## Sec63 (SEC63 homolog, protein translocation regulator) in Rattus norvegicus

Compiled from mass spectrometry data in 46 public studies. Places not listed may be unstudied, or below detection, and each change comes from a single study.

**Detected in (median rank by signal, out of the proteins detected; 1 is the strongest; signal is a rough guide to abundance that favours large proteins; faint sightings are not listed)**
  R28 cells; rank 410 of 4200 (1 study)
  submandibular gland; rank 950 of 4700 (1 study)
  heart primordium; rank 1200 of 7200 (1 study)
  Sertoli cells; rank 1000 of 4400 (1 study)
  primitive heart tube; rank 1400 of 7100 (1 study)
  INS-1E cells; rank 1300 of 6300 (2 studies, 1000 to 1600)
  astrocytes; rank 1000 of 3700 (1 study)
  cardiac fibroblasts; rank 960 of 2800 (1 study)
  neurointermediate lobe of pituitary; rank 1600 of 7400 (2 studies, 1400 to 1800)
  liver; rank 1100 of 3500 (5 studies, 150 to 1900)
  cardiomyocyte-neuron co-culture; rank 950 of 2500 (1 study)
  spermatocytes; rank 1400 of 4300 (1 study)
  spermatids; rank 1400 of 4200 (1 study)
  bone marrow mesenchymal stromal cells; rank 1900 of 7300 (1 study)
  NR8383 cells; rank 1700 of 6000 (1 study)
  glomerulus; rank 1700 of 6200 (1 study)
  hippocampus; rank 2100 of 8000 (3 studies, 850 to 3300)
  cardiomyocytes; rank 1700 of 4000 (3 studies, 1000 to 1900)
  oligodendrocyte precursor cells; rank 1700 of 3400 (1 study)
  kidney tubules; rank 2200 of 5900 (1 study)
  INS-1 cells; rank 2000 of 5000 (1 study)
  kidney; rank 2300 of 6500 (2 studies, 2100 to 2600)
  lung; rank 2600 of 7600 (2 studies, 2300 to 2900)
  testis; rank 2200 of 5600 (1 study)
  RCS cells; rank 1700 of 3400 (1 study)
  atrial cardiomyocytes; rank 2000 of 4400 (1 study)
  heart left ventricle; rank 1800 of 3300 (1 study)
  cultured neuronal cells; rank 2500 of 6300 (1 study)
  medial prefrontal cortex; rank 2100 of 4500 (1 study)
  PC12 cells; rank 1900 of 3600 (1 study)
  cortical neurons; rank 2300 of 4700 (1 study)
  frontal cortex; rank 2900 of 6700 (1 study)
  left ventricle; rank 2600 of 5400 (1 study)
  spinal cord; rank 3000 of 6700 (2 studies, 2300 to 3700)
  left atrium; rank 2800 of 5600 (1 study)
  right ventricle; rank 2800 of 5300 (1 study)
  right atrium; rank 2900 of 5700 (1 study)
  thymus; rank 2600 of 3800 (1 study)
  nucleus accumbens; rank 3500 of 5900 (2 studies, 2200 to 4900)

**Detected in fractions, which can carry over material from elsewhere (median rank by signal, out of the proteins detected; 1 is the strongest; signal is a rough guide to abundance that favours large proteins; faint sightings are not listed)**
  L6 myoblasts, membranes; rank 94 of 6200 (1 study)
  INS-1E cells, membranes; rank 600 of 9300 (1 study)
  liver, microsomes; rank 1000 of 5400 (1 study)
  INS-1E cells, nucleus; rank 2400 of 9300 (1 study)

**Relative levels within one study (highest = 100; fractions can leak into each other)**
  fractions of INS-1E cells: membranes 100, whole 31, nucleus 18

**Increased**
  angiotumoroid (tumor cells plus microvascular fragments) vs tumor cell spheroid, in angiotumoroids of primary rat breast tumor cells co-cultured with adipose-derived microvascular fragments in low-attachment culture vs spheroids of primary rat breast tumor cells grown in low-attachment culture: 1.6x (n=4)
  4 h after 13.5 min ischemia-reperfusion vs early time point, without preconditioning, in left ventricular myocardium of adult male Sprague-Dawley rats: 1.4x (n=8)

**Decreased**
  3 days of differentiation vs undifferentiated myoblasts, in membrane-enriched fraction of rat L6 myoblast cell line differentiated into myotubes: 1.8x (n=3)
  7-day myotubes vs undifferentiated myoblasts, in membrane-enriched fraction of rat L6 myoblast cell line differentiated into myotubes: 2.4x (n=3)

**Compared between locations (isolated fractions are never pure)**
  membrane fraction vs total lysate, in Rattus norvegicus INS-1E cells: 2.6x higher (n=3)
  nucleus vs total lysate, in Rattus norvegicus INS-1E cells: 1.7x lower (n=3)

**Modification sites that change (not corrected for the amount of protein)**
  S502 phosphorylation (D4A2Z6): hyperosmotic stress vs untreated, in differentiated rat L6 myotubes: 1.7x lower (n=3)